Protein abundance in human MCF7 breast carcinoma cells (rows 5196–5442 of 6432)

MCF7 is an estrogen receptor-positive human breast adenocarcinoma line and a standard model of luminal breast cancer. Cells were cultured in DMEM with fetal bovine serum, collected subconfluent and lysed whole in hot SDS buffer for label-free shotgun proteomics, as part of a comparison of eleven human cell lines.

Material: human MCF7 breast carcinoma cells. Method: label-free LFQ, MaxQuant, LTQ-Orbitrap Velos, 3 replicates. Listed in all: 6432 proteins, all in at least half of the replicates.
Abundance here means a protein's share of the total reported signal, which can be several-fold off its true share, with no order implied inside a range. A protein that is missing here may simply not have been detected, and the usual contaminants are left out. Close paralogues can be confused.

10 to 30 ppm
Symbol,Accession
AFAP1L2,Q8N4X5
DNAJB2,P25686
MBTD1,Q05BQ5
MINDY3,Q9H8M7
MIS18BP1,Q6P0N0
TAF2,Q6P1X5

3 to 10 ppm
Gene,Accession
ACAD11,Q709F0
ACTL8,Q9H568
ACTR6,Q9GZN1
ADCK5,Q3MIX3
ADD1,P35611
AFAP1,Q8N556
AGFG2,O95081
AGO1,Q9UL18
AGT,P01019
AIDA,Q96BJ3
ALKBH8,Q96BT7
ANKRD27,Q96NW4
ANKZF1,Q9H8Y5
AP1S3,Q96PC3
AP5M1,Q9H0R1
APLP2,Q06481
ARFGAP3,Q9NP61
ARGLU1,Q9NWB6
ARHGAP11A/ARHGAP11B,Q6P4F7
ARHGAP18,Q8N392
ARHGEF18,Q6ZSZ5
ARPP19,P56211
ATG101,Q9BSB4
B4GALT4,O60513
B4GALT7,Q9UBV7
B4GAT1,O43505
BBX,Q8WY36
BCOR,Q6W2J9
BOLA3,Q53S33
BRCA2,P51587
BSPRY,Q5W0U4
C15orf40,Q8WUR7
C19orf53,Q9UNZ5
C9JDZ1,C9JDZ1
CARD19,Q96LW7
CARS2,Q9HA77
CCDC85C,A6NKD9
CCNB2,O95067
CD55,P08174
CD82,P27701
CDC25C,P30307
CDC34,P49427
CDC7,O00311
CDCA7,Q9BWT1
CDKN2AIP,Q9NXV6
CDKN2AIPNL,Q96HQ2
CENPE,Q02224
CENPI,Q92674
CEP170B,Q9Y4F5
CEP55,Q53EZ4
CNOT11,Q9UKZ1
COX14,Q96I36
CPNE2,Q96FN4
CRYBG1,Q9Y4K1
CST3,P01034
CTSL,P07711
CYTH2,Q99418
DBF4,Q9UBU7
DHRS1,Q96LJ7
DHRS13,Q6UX07
DNAJB14,Q8TBM8
DNAJB5,O75953
DYNC2I2,Q96EX3
E2F4,Q16254
EIF1B,O60739
EMC10,Q5UCC4
ENTPD2,Q9Y5L3
EOGT,Q5NDL2
EPHA4,P54764
EPN1,Q9Y6I3
ERCC6,Q03468
EXOSC1,Q9Y3B2
FADD,Q13158
FBXO6,Q9NRD1
FERMT1,Q9BQL6
FLCN,Q8NFG4
FSD1,Q9BTV5
FXN,Q16595
GDPD1,Q8N9F7
GGCX,P38435
GNA12,Q03113
GPCPD1,Q9NPB8
GPN3,Q9UHW5
GRPEL2,Q8TAA5
GSTCD,Q8NEC7
H6PD,O95479
HACD1,B0YJ81
HAUS1,Q96CS2
HAUS4,Q9H6D7
HDAC8,Q9BY41
HMGXB4,Q9UGU5
HNMT,P50135
HRAS,P01112
IDS,P22304
INPP4A,Q96PE3
INPP5A,Q14642
IPO13,O94829
IRS2,Q9Y4H2
ISCA2,Q86U28
ITM2C,Q9NQX7
JADE3,Q92613
KANK2,Q63ZY3
KCTD10,Q9H3F6
KCTD3,Q9Y597
KIF16B,Q96L93
KIF1A,Q12756
L3HYPDH,Q96EM0
LAMA5,O15230
LARP6,Q9BRS8
LDHD,Q86WU2
LIAS,O43766
LIMD1,Q9UGP4
MAGI1,Q96QZ7
MAN2A2,P49641
MAP3K6,O95382
MAP4K3,Q8IVH8
MBOAT2,Q6ZWT7
MCM3AP,O60318
MEF2D,Q14814
MELK,Q14680
METTL9,Q9H1A3
MICU1,Q9BPX6
MMS22L,Q6ZRQ5
MOCS3,O95396
MPP2,Q14168
MRPS18A,Q9NVS2
MTERF4,Q7Z6M4
MTG1,Q9BT17
MTIF3,Q9H2K0
MTMR10,Q9NXD2
NCK2,O43639
NCKIPSD,Q9NZQ3
NFIA,Q12857
NRCAM,Q92823
NRF1,Q16656
NSD2,O96028
NT5C3B,Q969T7
NUMBL,Q9Y6R0
NUP42,O15504
OMA1,Q96E52
PALD1,Q9ULE6
PDE4D,Q08499
PDZD8,Q8NEN9
PEX1,O43933
PEX13,Q92968
PEX7,O00628
PGM2L1,Q6PCE3
PLEKHA2,Q9HB19
PLEKHA6,Q9Y2H5
PLPP6,Q8IY26
PLSCR1,O15162
PMS2,P54278
POFUT2,Q9Y2G5
POLB,P06746
POLR2J/POLR2J2/POLR2J3,P52435
POLR3K,Q9Y2Y1
POU2F1,P14859
PPP1R21,Q6ZMI0
PRAF2,O60831
PRDM2,Q13029
PRKCZ,Q05513
PRNP,P04156
RAB39B,Q96DA2
RAB3B,P20337
RAB8B,Q92930
RABAC1,Q9UI14
RABL2A/RABL2B,Q9UBK7
RAPGEF1,Q13905
RASAL2,Q9UJF2
RDH14,Q9HBH5
RECQL5,O94762
RFT1,Q96AA3
RIPK2,O43353
RNASEH2C,Q8TDP1
RNF168,Q8IYW5
RNF214,Q8ND24
RREB1,Q92766
RTN1,Q16799
SAP30BP,Q9UHR5
SCO1,O75880
SCYL3,Q8IZE3
SELENOF,O60613
SIK3,Q9Y2K2
SLC12A7,Q9Y666
SLC25A16,P16260
SLC30A9,Q6PML9
SLC35E1,Q96K37
SLC37A1,P57057
SLC43A2,Q8N370
SLC6A9,P48067
SLMAP,Q14BN4
SMAD1,Q15797
SRCIN1,Q9C0H9
SRR,Q9GZT4
SUPT20H,Q8NEM7
SZRD1,Q7Z422
TASP1,Q9H6P5
TBPL1,P62380
TENM3,Q9P273
TMEM160,Q9NX00
TMEM165,Q9HC07
TMEM209,Q96SK2
TMEM230,Q96A57
TMEM231,Q9H6L2
TMEM50A,O95807
TMEM9,Q9P0T7
TMLHE,Q9NVH6
TOR2A,Q5JU69
TRAF4,Q9BUZ4
TRAPPC10,P48553
TRAPPC9,Q96Q05
TRIM11,Q96F44
TRIM29,Q14134
TRMT61B,Q9BVS5
TSPAN15,O95858
TSPYL5,Q86VY4
TSR3,Q9UJK0
TTC14,Q96N46
TTI2,Q6NXR4
TUBGCP5,Q96RT8
TUFT1,Q9NNX1
UBE2J1,Q9Y385
UBE2V2,Q15819
UEVLD,Q8IX04
USP25,Q9UHP3
USP33,Q8TEY7
VKORC1,Q9BQB6
VLDLR,P98155
VPS13D,Q5THJ4
VTI1A,Q96AJ9
WASHC3,Q9Y3C0
WDR89,Q96FK6
WRN,Q14191
YIPF3,Q9GZM5
ZC3HAV1L,Q96H79
ZDHHC13,Q8IUH4
ZDHHC6,Q9H6R6
ZGPAT,Q8N5A5
ZNF106,Q9H2Y7
ZNF451,Q9Y4E5
ZNHIT2,Q9UHR6